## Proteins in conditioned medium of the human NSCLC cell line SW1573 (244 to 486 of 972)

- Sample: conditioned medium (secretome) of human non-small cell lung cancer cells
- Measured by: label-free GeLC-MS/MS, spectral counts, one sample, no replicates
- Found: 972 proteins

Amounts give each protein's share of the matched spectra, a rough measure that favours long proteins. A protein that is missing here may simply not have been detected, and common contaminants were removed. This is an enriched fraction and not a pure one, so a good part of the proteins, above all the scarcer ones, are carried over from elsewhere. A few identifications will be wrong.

244. Nardilysin (NRDC) [O43847]	0.11%, usual location: mitochondrion and cell projection
245. Renin receptor (ATP6AP2) [O75787]	0.11%, usual location: endoplasmic reticulum and lysosome
246. Peptidyl-prolyl cis-trans isomerase FKBP10 (FKBP10) [Q96AY3]	0.11%, usual location: endoplasmic reticulum
247. Microtubule-associated protein 4 (MAP4) [P27816]	0.11%, usual location: cytoplasm and cytoskeleton
248. Cathepsin L2 (CTSV) [O60911]	0.11%, usual location: lysosome
249. Tropomyosin alpha-4 chain (TPM4) [P67936]	0.11%, usual location: cytoplasm and cytoskeleton
250. Proliferating cell nuclear antigen (PCNA) [P12004]	0.11%, usual location: nucleus
251. Heterogeneous nuclear ribonucleoprotein H (HNRNPH1) [P31943]	0.11%, usual location: nucleus and nucleoplasm
252. Coactosin-like protein (COTL1) [Q14019]	0.11%, usual location: cytoplasm and cytoskeleton
253. Inorganic pyrophosphatase (PPA1) [Q15181]	0.11%, usual location: cytoplasm
254. Mesothelin (MSLN) [Q13421]	0.11%, usual location: cell membrane and Golgi
255. 26S proteasome non-ATPase regulatory subunit 2 (PSMD2) [Q13200]	0.11%
256. Lupus La protein (SSB) [P05455]	0.11%, usual location: nucleus
257. Heterogeneous nuclear ribonucleoproteins C1/C2 (HNRNPC) [P07910]	0.11%, usual location: nucleus
258. Non-POU domain-containing octamer-binding protein (NONO) [Q15233]	0.11%, usual location: nucleus and nucleolus
259. DnaJ homolog subfamily B member 11 (DNAJB11) [Q9UBS4]	0.1%, usual location: endoplasmic reticulum
260. Protein RCC2 (RCC2) [Q9P258]	0.1%, usual location: nucleus and nucleolus
261. Cathepsin B (CTSB) [P07858]	0.1%, usual location: lysosome and melanosome
262. Nuclear autoantigenic sperm protein (NASP) [P49321]	0.1%, usual location: cytoplasm and nucleus
263. Tyrosine-protein kinase receptor UFO (AXL) [P30530]	0.1%, usual location: cell membrane
264. 26S proteasome non-ATPase regulatory subunit 11 (PSMD11) [O00231]	0.1%, usual location: nucleus and cytoplasm
265. Malate dehydrogenase, cytoplasmic (MDH1) [P40925]	0.1%, usual location: cytoplasm and cytosol
266. Transferrin receptor protein 1 (TFRC) [P02786]	0.1%, usual location: cell membrane and melanosome
267. Cullin-associated NEDD8-dissociated protein 1 (CAND1) [Q86VP6]	0.1%, usual location: cytoplasm and nucleus
268. 14-3-3 protein eta (YWHAH) [Q04917]	0.1%
269. Histidine--tRNA ligase, cytoplasmic (HARS1) [P12081]	0.1%, usual location: cytoplasm
270. DNA replication licensing factor MCM6 (MCM6) [Q14566]	0.1%, usual location: nucleus and chromosome
271. X-ray repair cross-complementing protein 6 (XRCC6) [P12956]	0.1%, usual location: nucleus and chromosome
272. Extracellular matrix organizing protein FRAS1 (FRAS1) [Q86XX4]	0.1%, usual location: cell membrane
273. Glutathione synthetase (GSS) [P48637]	0.1%
274. Sortilin-related receptor (SORL1) [Q92673]	0.095%, usual location: Golgi and endosome membrane
275. Receptor-type tyrosine-protein phosphatase kappa (PTPRK) [Q15262]	0.095%, usual location: cell junction and adherens junction
276. Tissue-type plasminogen activator (PLAT) [P00750]	0.095%, usual location: secreted and extracellular space
277. Pentraxin-related protein PTX3 (PTX3) [P26022]	0.095%, usual location: secreted
278. Alpha-galactosidase A (GLA) [P06280]	0.095%, usual location: lysosome
279. Semaphorin-5A (SEMA5A) [Q13591]	0.095%, usual location: membrane
280. RuvB-like 2 (RUVBL2) [Q9Y230]	0.095%, usual location: nucleus and nucleoplasm
281. 14-3-3 protein sigma (SFN) [P31947]	0.095%, usual location: cytoplasm and nucleus
282. CD166 antigen (ALCAM) [Q13740]	0.095%, usual location: cell membrane and cell projection
283. Lysine--tRNA ligase (KARS1) [Q15046]	0.095%, usual location: cytoplasm and cytosol
284. Glypican-4 (GPC4) [O75487]	0.095%, usual location: cell membrane and secreted
285. Plastin-3 (PLS3) [P13797]	0.095%, usual location: cytoplasm
286. UV excision repair protein RAD23 homolog B (RAD23B) [P54727]	0.095%, usual location: nucleus and cytoplasm
287. Aldehyde dehydrogenase 1A1 (ALDH1A1) [P00352]	0.095%, usual location: cytoplasm and cytosol
288. Endoplasmic reticulum resident protein 44 (ERP44) [Q9BS26]	0.095%, usual location: endoplasmic reticulum
289. GDP-fucose protein O-fucosyltransferase 1 (POFUT1) [Q9H488]	0.095%, usual location: endoplasmic reticulum
290. Beta-hexosaminidase subunit alpha (HEXA) [P06865]	0.095%, usual location: lysosome
291. Protein SET (SET) [Q01105]	0.095%, usual location: cytoplasm and cytosol
292. Amino acid transporter heavy chain SLC3A2 (SLC3A2) [P08195]	0.095%, usual location: apical cell membrane and cell membrane
293. Acidic leucine-rich nuclear phosphoprotein 32 family member A (ANP32A) [P39687]	0.095%, usual location: nucleus and cytoplasm
294. Translin (TSN) [Q15631]	0.095%, usual location: cytoplasm and nucleus
295. Cartilage-associated protein (CRTAP) [O75718]	0.095%, usual location: secreted and extracellular space
296. Heterogeneous nuclear ribonucleoprotein A3 (HNRNPA3) [P51991]	0.089%, usual location: nucleus
297. Proteasome activator complex subunit 3 (PSME3) [P61289]	0.089%, usual location: nucleus and cytoplasm
298. RuvB-like 1 (RUVBL1) [Q9Y265]	0.089%, usual location: nucleus and nucleoplasm
299. Interleukin enhancer-binding factor 2 (ILF2) [Q12905]	0.089%, usual location: nucleus and nucleolus
300. Plasma alpha-L-fucosidase (FUCA2) [Q9BTY2]	0.089%, usual location: secreted
301. Lysosomal acid glucosylceramidase (GBA1) [P04062]	0.089%, usual location: lysosome
302. Cysteine and histidine-rich domain-containing protein 1 (CHORDC1) [Q9UHD1]	0.089%
303. Glyoxalase domain-containing protein 4 (GLOD4) [Q9HC38]	0.089%, usual location: mitochondrion
304. Microtubule-associated protein RP/EB family member 1 (MAPRE1) [Q15691]	0.089%, usual location: cytoplasm and cytoskeleton
305. Small ribosomal subunit protein uS2 (RPSA) [P08865]	0.089%, usual location: cell membrane and cytoplasm
306. Serine protease 23 (PRSS23) [O95084]	0.089%, usual location: secreted
307. Sulfhydryl oxidase 2 (QSOX2) [Q6ZRP7]	0.089%, usual location: membrane and secreted
308. Insulin-like growth factor-binding protein 4 (IGFBP4) [P22692]	0.089%, usual location: secreted
309. N(G),N(G)-dimethylarginine dimethylaminohydrolase 1 (DDAH1) [O94760]	0.089%
310. Peroxiredoxin-4 (PRDX4) [Q13162]	0.089%, usual location: cytoplasm and endoplasmic reticulum
311. Deoxyuridine 5'-triphosphate nucleotidohydrolase, mitochondrial (DUT) [P33316]	0.089%, usual location: nucleus and mitochondrion
312. 26S proteasome regulatory subunit 7 (PSMC2) [P35998]	0.089%, usual location: cytoplasm
313. Exportin-2 (CSE1L) [P55060]	0.089%, usual location: cytoplasm and nucleus
314. Farnesyl pyrophosphate synthase (FDPS) [P14324]	0.089%, usual location: cytoplasm
315. Sialidase-1 (NEU1) [Q99519]	0.089%, usual location: lysosome and cell membrane
316. Translationally-controlled tumor protein (TPT1) [P13693]	0.089%, usual location: cytoplasm
317. Procathepsin L (CTSL) [P07711]	0.089%, usual location: lysosome and apical cell membrane
318. Prothymosin alpha (PTMA) [P06454]	0.089%, usual location: nucleus
319. Small ribosomal subunit protein eS12 (RPS12) [P25398]	0.089%, usual location: cytoplasm and nucleus
320. 26S proteasome non-ATPase regulatory subunit 3 (PSMD3) [O43242]	0.083%
321. Prostaglandin E synthase 3 (PTGES3) [Q15185]	0.083%, usual location: cytoplasm
322. Carboxymethylenebutenolidase homolog (CMBL) [Q96DG6]	0.083%, usual location: cytoplasm and cytosol
323. Quinone oxidoreductase (CRYZ) [Q08257]	0.083%, usual location: cytoplasm
324. Peptidyl-prolyl cis-trans isomerase FKBP3 (FKBP3) [Q00688]	0.083%, usual location: nucleus
325. Nuclear migration protein nudC (NUDC) [Q9Y266]	0.083%, usual location: cytoplasm and cytoskeleton
326. Proteasome subunit alpha type-5 (PSMA5) [P28066]	0.083%, usual location: cytoplasm and nucleus
327. 14-3-3 protein beta/alpha (YWHAB) [P31946]	0.083%, usual location: cytoplasm and melanosome
328. Actin-related protein 3 (ACTR3) [P61158]	0.083%, usual location: cytoplasm and cytoskeleton
329. Protein S100-A11 (S100A11) [P31949]	0.083%, usual location: cytoplasm and nucleus
330. Importin subunit beta-1 (KPNB1) [Q14974]	0.083%, usual location: cytoplasm and nucleus
331. Dihydrolipoyl dehydrogenase, mitochondrial (DLD) [P09622]	0.083%, usual location: mitochondrion and nucleus
332. Histone-binding protein RBBP7 (RBBP7) [Q16576]	0.083%, usual location: nucleus
333. ADP-sugar pyrophosphatase (NUDT5) [Q9UKK9]	0.083%, usual location: nucleus
334. Protein phosphatase methylesterase 1 (PPME1) [Q9Y570]	0.083%
335. Tubulin-specific chaperone A (TBCA) [O75347]	0.083%, usual location: cytoplasm and cytoskeleton
336. CD44 antigen (CD44) [P16070]	0.083%, usual location: cell membrane and cell projection
337. Disintegrin and metalloproteinase domain-containing protein 19 (ADAM19) [Q9H013]	0.083%, usual location: membrane
338. Cytosol aminopeptidase (LAP3) [P28838]	0.083%, usual location: cytoplasm
339. Serine/threonine-protein phosphatase 2A 65 kDa regulatory subunit A alpha isoform (PPP2R1A) [P30153]	0.083%, usual location: cytoplasm and nucleus
340. Polypyrimidine tract-binding protein 1 (PTBP1) [P26599]	0.083%, usual location: nucleus
341. CCHC-type zinc finger nucleic acid binding protein (CNBP) [P62633]	0.083%, usual location: nucleus and cytoplasm
342. Phosphatidylethanolamine-binding protein 1 (PEBP1) [P30086]	0.083%, usual location: cytoplasm
343. Soluble calcium-activated nucleotidase 1 (CANT1) [Q8WVQ1]	0.083%, usual location: endoplasmic reticulum and Golgi
344. Prolyl 3-hydroxylase 1 (P3H1) [Q32P28]	0.083%, usual location: endoplasmic reticulum and secreted
345. Proteasome subunit beta type-5 (PSMB5) [P28074]	0.083%, usual location: cytoplasm and nucleus
346. N-acetylgalactosamine-6-sulfatase (GALNS) [P34059]	0.083%, usual location: lysosome
347. DNA replication licensing factor MCM2 (MCM2) [P49736]	0.083%, usual location: nucleus and chromosome
348. Collagen alpha-1(XVIII) chain (COL18A1) [P39060]	0.083%, usual location: secreted and extracellular space
349. Pro-cathepsin H (CTSH) [P09668]	0.083%, usual location: lysosome
350. Endothelial differentiation-related factor 1 (EDF1) [O60869]	0.077%, usual location: cytoplasm and nucleus
351. Syndecan-4 (SDC4) [P31431]	0.077%, usual location: membrane and secreted
352. Procollagen C-endopeptidase enhancer 2 (PCOLCE2) [Q9UKZ9]	0.077%, usual location: secreted
353. Src substrate cortactin (CTTN) [Q14247]	0.077%, usual location: cytoplasm and cytoskeleton
354. Lysosomal phospholipase A and acyltransferase (PLA2G15) [Q8NCC3]	0.077%, usual location: lysosome and secreted
355. Fascin (FSCN1) [Q16658]	0.077%, usual location: cytoplasm and cytosol
356. Poly(rC)-binding protein 1 (PCBP1) [Q15365]	0.077%, usual location: nucleus and cytoplasm
357. Nascent polypeptide-associated complex subunit alpha (NACA) [Q13765]	0.077%, usual location: cytoplasm and nucleus
358. Cleavage and polyadenylation specificity factor subunit 5 (NUDT21) [O43809]	0.077%, usual location: nucleus and cytoplasm
359. Annexin A2 (ANXA2) [P07355]	0.077%, usual location: secreted and extracellular space
360. Reticulocalbin-1 (RCN1) [Q15293]	0.077%, usual location: endoplasmic reticulum
361. Tripeptidyl-peptidase 1 (TPP1) [O14773]	0.077%, usual location: lysosome and melanosome
362. Eukaryotic translation initiation factor 4H (EIF4H) [Q15056]	0.077%, usual location: cytoplasm and perinuclear region
363. Eukaryotic translation initiation factor 2 subunit 3 (EIF2S3) [P41091]	0.077%, usual location: cytoplasm and cytosol
364. Protein FAM3C (FAM3C) [Q92520]	0.077%, usual location: secreted and cytoplasmic vesicle
365. CD109 antigen (CD109) [Q6YHK3]	0.077%, usual location: cell membrane
366. F-actin-capping protein subunit beta (CAPZB) [P47756]	0.077%, usual location: cytoplasm and cytoskeleton
367. Major prion protein (PRNP) [P04156]	0.077%, usual location: cell membrane and Golgi
368. Heterogeneous nuclear ribonucleoprotein F (HNRNPF) [P52597]	0.077%, usual location: nucleus and nucleoplasm
369. NAD(P)H dehydrogenase [quinone] 1 (NQO1) [P15559]	0.077%, usual location: cytoplasm and cytosol
370. Lysosomal alpha-glucosidase (GAA) [P10253]	0.077%, usual location: lysosome
371. Heterogeneous nuclear ribonucleoprotein L (HNRNPL) [P14866]	0.077%, usual location: nucleus and nucleoplasm
372. Myeloid-derived growth factor (MYDGF) [Q969H8]	0.077%, usual location: secreted and endoplasmic reticulum
373. Acidic leucine-rich nuclear phosphoprotein 32 family member B (ANP32B) [Q92688]	0.077%, usual location: nucleus and cytoplasm
374. Proteasome subunit beta type-1 (PSMB1) [P20618]	0.077%, usual location: cytoplasm and nucleus
375. Proteasome subunit alpha type-4 (PSMA4) [P25789]	0.077%, usual location: cytoplasm and nucleus
376. Glutathione S-transferase P (GSTP1) [P09211]	0.071%, usual location: cytoplasm and mitochondrion
377. Exostosin-1 (EXT1) [Q16394]	0.071%, usual location: Golgi and endoplasmic reticulum
378. Lactoylglutathione lyase (GLO1) [Q04760]	0.071%
379. Golgi apparatus protein 1 (GLG1) [Q92896]	0.071%, usual location: Golgi and cytoplasm
380. Protein O-glucosyltransferase 3 (POGLUT3) [Q7Z4H8]	0.071%, usual location: endoplasmic reticulum
381. Heterogeneous nuclear ribonucleoprotein A/B (HNRNPAB) [Q99729]	0.071%, usual location: nucleus and cytoplasm
382. Hypoxanthine-guanine phosphoribosyltransferase (HPRT1) [P00492]	0.071%, usual location: cytoplasm
383. 6-phosphogluconolactonase (PGLS) [O95336]	0.071%, usual location: cytoplasm
384. ERO1-like protein alpha (ERO1A) [Q96HE7]	0.071%, usual location: endoplasmic reticulum and Golgi
385. Proteasome subunit beta type-7 (PSMB7) [Q99436]	0.071%, usual location: cytoplasm and nucleus
386. Glutaminyl-peptide cyclotransferase (QPCT) [Q16769]	0.071%, usual location: secreted
387. E3 ubiquitin-protein ligase HUWE1 (HUWE1) [Q7Z6Z7]	0.071%, usual location: cytoplasm and nucleus
388. Multiple inositol polyphosphate phosphatase 1 (MINPP1) [Q9UNW1]	0.071%, usual location: endoplasmic reticulum and secreted
389. 26S proteasome regulatory subunit 6A (PSMC3) [P17980]	0.071%, usual location: cytoplasm and nucleus
390. Phosphoglucomutase-1 (PGM1) [P36871]	0.071%, usual location: cytoplasm
391. Bleomycin hydrolase (BLMH) [Q13867]	0.071%, usual location: cytoplasm and cytoplasmic granule
392. 10 kDa heat shock protein, mitochondrial (HSPE1) [P61604]	0.071%, usual location: mitochondrion
393. Aspartate aminotransferase, cytoplasmic (GOT1) [P17174]	0.071%, usual location: cytoplasm
394. Protein mago nashi homolog 2 (MAGOHB) [Q96A72]	0.071%, usual location: nucleus
395. Ras GTPase-activating protein-binding protein 1 (G3BP1) [Q13283]	0.071%, usual location: cytoplasm and cytosol
396. Threonine--tRNA ligase 1, cytoplasmic (TARS1) [P26639]	0.071%, usual location: cytoplasm
397. Disintegrin and metalloproteinase domain-containing protein 9 (ADAM9) [Q13443]	0.065%, usual location: cell membrane and secreted
398. Jupiter microtubule associated homolog 2 (JPT2) [Q9H910]	0.065%, usual location: cytoplasm and nucleus
399. Chromobox protein homolog 3 (CBX3) [Q13185]	0.065%, usual location: nucleus
400. Growth factor receptor-bound protein 2 (GRB2) [P62993]	0.065%, usual location: nucleus and cytoplasm
401. Nucleotide exchange factor SIL1 (SIL1) [Q9H173]	0.065%, usual location: endoplasmic reticulum
402. S-formylglutathione hydrolase (ESD) [P10768]	0.065%, usual location: cytoplasm and cytoplasmic vesicle
403. Cytochrome c (CYCS) [P99999]	0.065%, usual location: mitochondrion
404. Probable serine carboxypeptidase CPVL (CPVL) [Q9H3G5]	0.065%
405. 26S proteasome non-ATPase regulatory subunit 9 (PSMD9) [O00233]	0.065%
406. Ubiquitin thioesterase OTUB1 (OTUB1) [Q96FW1]	0.065%, usual location: cytoplasm
407. Four and a half LIM domains protein 2 (FHL2) [Q14192]	0.065%, usual location: cytoplasm and nucleus
408. Galectin-1 (LGALS1) [P09382]	0.065%, usual location: secreted and extracellular space
409. Inactive C-alpha-formylglycine-generating enzyme 2 (SUMF2) [Q8NBJ7]	0.065%, usual location: endoplasmic reticulum
410. Small ribosomal subunit protein uS3 (RPS3) [P23396]	0.065%, usual location: cytoplasm and nucleus
411. Proteasome subunit beta type-3 (PSMB3) [P49720]	0.065%, usual location: cytoplasm and nucleus
412. HLA class I histocompatibility antigen, A alpha chain (HLA-A) [P04439]	0.065%, usual location: cell membrane and endoplasmic reticulum
413. Small ribosomal subunit protein eS21 (RPS21) [P63220]	0.065%, usual location: cytoplasm and cytosol
414. Far upstream element-binding protein 2 (KHSRP) [Q92945]	0.065%, usual location: nucleus and cytoplasm
415. 6-phosphogluconate dehydrogenase, decarboxylating (PGD) [P52209]	0.065%, usual location: cytoplasm
416. Stress-70 protein, mitochondrial (HSPA9) [P38646]	0.065%, usual location: mitochondrion and nucleus
417. Ferritin heavy chain (FTH1) [P02794]	0.065%, usual location: cytoplasm and lysosome
418. Keratin, type I cytoskeletal 19 (KRT19) [P08727]	0.065%
419. Obg-like ATPase 1 (OLA1) [Q9NTK5]	0.065%, usual location: cytoplasm and nucleus
420. Thimet oligopeptidase (THOP1) [P52888]	0.065%, usual location: cytoplasm
421. 26S proteasome non-ATPase regulatory subunit 13 (PSMD13) [Q9UNM6]	0.065%
422. Serine/threonine-protein phosphatase 2A catalytic subunit alpha isoform (PPP2CA) [P67775]	0.065%, usual location: cytoplasm and nucleus
423. Staphylococcal nuclease domain-containing protein 1 (SND1) [Q7KZF4]	0.065%, usual location: cytoplasm and nucleus
424. Eukaryotic translation initiation factor 4B (EIF4B) [P23588]	0.065%
425. Trifunctional purine biosynthetic protein adenosine-3 (GART) [P22102]	0.065%
426. Aminopeptidase B (RNPEP) [Q9H4A4]	0.065%, usual location: secreted
427. DNA repair nuclease/redox regulator APEX1 (APEX1) [P27695]	0.065%, usual location: nucleus and nucleolus
428. Interstitial collagenase (MMP1) [P03956]	0.065%, usual location: secreted and extracellular space
429. UDP-N-acetylhexosamine pyrophosphorylase (UAP1) [Q16222]	0.065%, usual location: cytoplasm and cytosol
430. Transaldolase (TALDO1) [P37837]	0.065%, usual location: nucleus and cytoplasm
431. Small nuclear ribonucleoprotein-associated proteins B and B' (SNRPB) [P14678]	0.059%, usual location: cytoplasm and cytosol
432. Chloride intracellular channel protein 1 (CLIC1) [O00299]	0.059%, usual location: nucleus and cytoplasm
433. 26S proteasome non-ATPase regulatory subunit 6 (PSMD6) [Q15008]	0.059%
434. Acetyl-CoA acetyltransferase, cytosolic (ACAT2) [Q9BWD1]	0.059%, usual location: cytoplasm and cytosol
435. Eukaryotic translation initiation factor 2 subunit 1 (EIF2S1) [P05198]	0.059%, usual location: cytoplasm and stress granule
436. SUMO-conjugating enzyme UBC9 (UBE2I) [P63279]	0.059%, usual location: nucleus and cytoplasm
437. Metastasis-suppressor KiSS-1 (KISS1) [Q15726]	0.059%, usual location: secreted
438. PEST proteolytic signal-containing nuclear protein (PCNP) [Q8WW12]	0.059%, usual location: nucleus
439. Adenylate kinase 2, mitochondrial (AK2) [P54819]	0.059%, usual location: mitochondrion
440. Exostosin-like 2 (EXTL2) [Q9UBQ6]	0.059%, usual location: endoplasmic reticulum and secreted
441. Ubiquitin-conjugating enzyme E2 variant 1 (UBE2V1) [Q13404]	0.059%, usual location: nucleus
442. Alpha-1,6-mannosyl-glycoprotein 2-beta-N-acetylglucosaminyltransferase (MGAT2) [Q10469]	0.059%, usual location: Golgi
443. 26S proteasome regulatory subunit 8 (PSMC5) [P62195]	0.059%, usual location: cytoplasm and nucleus
444. Ferritin light chain (FTL) [P02792]	0.059%, usual location: cytoplasmic vesicle and autophagosome
445. Beta-1,4-glucuronyltransferase 1 (B4GAT1) [O43505]	0.059%, usual location: Golgi
446. Programmed cell death protein 5 (PDCD5) [O14737]	0.059%
447. Myosin light polypeptide 6 (MYL6) [P60660]	0.059%
448. Thioredoxin domain-containing protein 12 (TXNDC12) [O95881]	0.059%, usual location: endoplasmic reticulum
449. Mitotic checkpoint protein BUB3 (BUB3) [O43684]	0.059%, usual location: nucleus and chromosome
450. Ribonuclease inhibitor (RNH1) [P13489]	0.059%, usual location: cytoplasm and nucleus
451. Annexin A1 (ANXA1) [P04083]	0.059%, usual location: nucleus and cytoplasm
452. Enhancer of rudimentary homolog (ERH) [P84090]	0.059%, usual location: nucleus
453. Pre-mRNA-processing factor 19 (PRPF19) [Q9UMS4]	0.054%, usual location: nucleus and nucleoplasm
454. Insulin-like growth factor-binding protein 1 (IGFBP1) [P08833]	0.054%, usual location: secreted
455. Large ribosomal subunit protein uL11 (RPL12) [P30050]	0.054%, usual location: cytoplasm
456. Trans-Golgi network integral membrane protein 2 (TGOLN2) [O43493]	0.054%, usual location: cell membrane and Golgi
457. Rab GDP dissociation inhibitor alpha (GDI1) [P31150]	0.054%, usual location: cytoplasm and Golgi
458. Xylosyltransferase 2 (XYLT2) [Q9H1B5]	0.054%, usual location: Golgi and secreted
459. Ubiquitin-conjugating enzyme E2 K (UBE2K) [P61086]	0.054%, usual location: cytoplasm
460. Inositol-3-phosphate synthase 1 (ISYNA1) [Q9NPH2]	0.054%, usual location: cytoplasm
461. Secernin-1 (SCRN1) [Q12765]	0.054%, usual location: cytoplasm
462. CTP synthase 1 (CTPS1) [P17812]	0.054%, usual location: cytoplasm and cytosol
463. Prostaglandin-H2 D-isomerase (PTGDS) [P41222]	0.054%, usual location: rough endoplasmic reticulum and nucleus
464. Ras-related protein Rab-7a (RAB7A) [P51149]	0.054%, usual location: cytoplasmic vesicle and phagosome membrane
465. Twisted gastrulation protein homolog 1 (TWSG1) [Q9GZX9]	0.054%, usual location: secreted
466. Endoplasmic reticulum aminopeptidase 1 (ERAP1) [Q9NZ08]	0.054%, usual location: endoplasmic reticulum
467. Adapter molecule crk (CRK) [P46108]	0.054%, usual location: cytoplasm and cell membrane
468. Nucleosome assembly protein 1-like 1 (NAP1L1) [P55209]	0.054%, usual location: nucleus and melanosome
469. Small ribosomal subunit protein uS13 (RPS18) [P62269]	0.054%, usual location: cytoplasm
470. Nicotinamide phosphoribosyltransferase (NAMPT) [P43490]	0.054%, usual location: nucleus and cytoplasm
471. Galactosylgalactosylxylosylprotein 3-beta-glucuronosyltransferase 3 (B3GAT3) [O94766]	0.054%, usual location: Golgi
472. Actin-related protein 2/3 complex subunit 3 (ARPC3) [O15145]	0.054%, usual location: cytoplasm and cytoskeleton
473. Proteasome subunit alpha type-2 (PSMA2) [P25787]	0.054%, usual location: cytoplasm and nucleus
474. Small nuclear ribonucleoprotein Sm D2 (SNRPD2) [P62316]	0.054%, usual location: cytoplasm and cytosol
475. Destrin (DSTN) [P60981]	0.054%
476. Importin-7 (IPO7) [O95373]	0.054%, usual location: cytoplasm and nucleus
477. Dihydropyrimidinase-related protein 2 (DPYSL2) [Q16555]	0.054%, usual location: cytoplasm and cytosol
478. Ganglioside GM2 activator (GM2A) [P17900]	0.054%, usual location: lysosome
479. Eukaryotic translation initiation factor 1A, X-chromosomal (EIF1AX) [P47813]	0.054%, usual location: cytoplasm
480. S-adenosylmethionine synthase isoform type-2 (MAT2A) [P31153]	0.054%
481. Hepatoma-derived growth factor (HDGF) [P51858]	0.054%, usual location: nucleus and cytoplasm
482. Transgelin-2 (TAGLN2) [P37802]	0.054%
483. RNA-binding protein 8A (RBM8A) [Q9Y5S9]	0.054%, usual location: nucleus and cytoplasm
484. N-acetylglucosamine-6-sulfatase (GNS) [P15586]	0.054%, usual location: lysosome
485. Aldo-keto reductase family 1 member A1 (AKR1A1) [P14550]	0.054%, usual location: cytoplasm and cytosol
486. Protein CDV3 homolog (CDV3) [Q9UKY7]	0.054%, usual location: cytoplasm